== Caenorhabditis elegans Homeobox protein cut-like (CELE_Y56A3A.7) [A7DTF5] ==

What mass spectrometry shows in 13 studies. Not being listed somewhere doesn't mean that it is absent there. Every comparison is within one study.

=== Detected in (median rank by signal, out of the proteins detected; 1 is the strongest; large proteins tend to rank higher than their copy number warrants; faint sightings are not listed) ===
• whole organism  no. 1300 of 4100 (6 studies, 380 to 1700)
• whole animal  no. 1600 of 5200 (2 studies, 1400 to 1900)
• young adult  no. 1600 of 5200 (2 studies, 1500 to 1800)
• dauer larva  no. 1600 of 3100 (1 study)
• whole body  no. 2300 of 5100 (3 studies, 2000 to 2600)
• larva  no. 2000 of 3300 (1 study)

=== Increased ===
• ufd-3 mutant vs wild type [whole Caenorhabditis elegans worms]: 1.7x (n=3)
• day 5 vs day 1 of adulthood, wild type [whole adult C. elegans worms]: 1.6x (n=4)
• daf-2(e1370) vs wild type, both at day 15 of adulthood [whole adult C. elegans worms]: 1.5x (n=4)